## Mus musculus Tumor necrosis factor ligand superfamily member 14 (Tnfsf14) [Q9QYH9]

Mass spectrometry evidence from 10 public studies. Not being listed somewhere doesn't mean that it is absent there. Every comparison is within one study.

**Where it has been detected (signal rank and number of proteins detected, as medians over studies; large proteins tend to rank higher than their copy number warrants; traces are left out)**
* T-cell blasts	#2800 of 4100 (1 study)
* blood myeloid cells	#3500 of 6000 (1 study)
* CD8+ T cells	#5400 of 7900 (1 study)

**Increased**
* tibial bone marrow of adult male C57BL/6JCrl mice; adenine-induced chronic kidney disease vs control diet, both vehicle-treated: quantified only in CKD vehicle (n=5)
* primary CD4+ T cells from mice transduced with an empty vector; CD3/CD28 activation for 24 h vs non-stimulated, empty vector: quantified only in Control 24 h (n=4)
* primary CD4+ T cells from mice transduced with an empty vector; CD3/CD28 activation for 48 h vs non-stimulated, empty vector: quantified only in Control 48 h (n=4)
* cytotoxic CD8+ T cells (CTL) generated in culture from P14 TCR-transgenic mouse lymphocytes; TCR restimulation (4 h) vs unstimulated: quantified only in TCR 4 h (n=3)
* cultured primary mouse mast cells; IgE and IL-33 vs untreated: 1.6x (n=4)
* cultured primary mouse mast cells; IL-4 and IL-33 vs untreated: 1.9x (n=4)
* cultured primary mouse mast cells; IgE, IL-4 and IL-33 vs untreated: 2x (n=4)

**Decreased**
* FACS-sorted blood progenitor cells from mice; GATA-2 -77 enhancer mutant vs wild type: 2.2x (n=3)
* membrane fraction of bone marrow cells from INR leukemic mice co-cultured with bone marrow endothelial cells; Compound 27 Elovl1 inhibitor (7 days) vs vehicle: 1.6x (n=3)
* in vitro activated cytotoxic T lymphocytes from mouse, maintained in IL-2; cycloheximide vs none, during 4.5 h anti-CD3 restimulation, wild type: 56x (n=4)
* mouse cytotoxic T lymphocytes (CD8+ effector T cells) expanded in culture; doxycycline (4.5 h) vs untreated, both restimulated with anti-CD3: 2.1x (n=4)

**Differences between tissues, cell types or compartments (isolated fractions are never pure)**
* Mus musculus T-cell blasts; exosomes vs parental cell lysate: 6.5x higher (n=3)